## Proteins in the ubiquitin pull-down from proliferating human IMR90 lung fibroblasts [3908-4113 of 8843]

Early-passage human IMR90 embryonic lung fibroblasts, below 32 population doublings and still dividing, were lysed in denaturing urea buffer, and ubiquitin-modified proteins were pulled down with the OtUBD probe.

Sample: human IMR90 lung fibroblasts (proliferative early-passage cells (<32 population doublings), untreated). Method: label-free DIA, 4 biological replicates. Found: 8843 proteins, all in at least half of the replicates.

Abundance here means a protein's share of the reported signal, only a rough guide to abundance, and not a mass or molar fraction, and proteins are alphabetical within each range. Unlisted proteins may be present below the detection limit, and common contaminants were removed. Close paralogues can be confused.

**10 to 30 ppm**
AAMDC; ALAD; ALG2; APIP; ARFIP2; ARHGEF10; ARHGEF12; ARID1A; ARID1B; ARL8A.
ARMCX1; ATAT1; ATG4B; ATP2C1; ATP6V0A2; BCAT2; BCL10; BCS1L; BMP2K; BMS1.
BPGM; CASKIN2; CDAN1; CDK7; CDKN2A; CEP55; CHID1; CHLSN; CLASP2; CLEC11A.
CLP1; COG1; COG3; COG8; COL8A1; COMMD3-BMI1; COMMD9; COX15; CPPED1; CSNK1D.
CSNK1G3; CTSL; CYBC1; CYLD; CYP51A1; DAGLB; DARS2; DCTPP1; DHX16; DHX33.
DHX36; DLGAP4; DNAJB6; DNAJC5; DNASE2; DPH5; DUSP12; EIF2AK4; EIF2D; ELMO2.
ERI3; EXOC1; FAM177A1; FAM83G; FANCI; FAS; FASTKD2; FBXO21; FBXO7; FCGRT.
FKBP5; FLYWCH2; FOSL1; FOXK1; FRMD4A; GJC1; GK; GLCCI1; GLCE; GTF2F1.
HECW2; HGSNAT; HOXA5; HS1BP3; IL7R; IPO11; ITPRID2; ITSN2; KDSR; KIF4A.
KNOP1; KYAT1; LCLAT1; LDB1; LLPH; LMAN2L; LRCH3; LRRC57; MAIP1; MAPRE2.
MAPRE3; MARCHF6; MAU2; MEPCE; MEX3B; MGME1; MIB2; MICALL1; MID1; MKI67.
MPC2; MPG; MPI; MRM3; MRPL46; MT-ND5; NDRG1; NEK6; NLE1; NOP16.
NPHP4; NR3C1; NSD2; NUBPL; ORMDL3; OTUD6B; PARD3; PATL1; PBRM1; PDE1C.
PDP1; PI4KB; PIK3C3; PIKFYVE; PKN2; PLAT; PLK1; PNPLA6; POLR3C; PPP1R12C.
PPP2R5A; PRKD1; PRPF18; PTDSS2; PYCR3; RABL3; RBM26; RBM6; RCL1; RFC1.
RIOK2; RIPOR1; RNF14; RNF214; RNMT; SCD; SFT2D2; SIK2; SIL1; SLC25A20.
SLFN11; SLFN5; SMYD5; SPATS2; SPC24; SREK1; SRPK2; SRR; STARD13; STAU2.
STK10; STK38; STRIP1; SURF6; SYNE3; SYNJ1; TBC1D22A; TBC1D23; TDP1; TENM3.
TFB2M; TGS1; THUMPD3; TMEM230; TOR1B; TPMT; TRAPPC14; TRAPPC4; TRIM5; TRMT1.
TSC2; TSPAN4; TSPYL1; TTC4; TXNL4A; UBE2T; USP3; UTP4; VAC14; VAV2.
VTI1A; WDR75; WRNIP1; WWC2; ZNF281; ZNF827.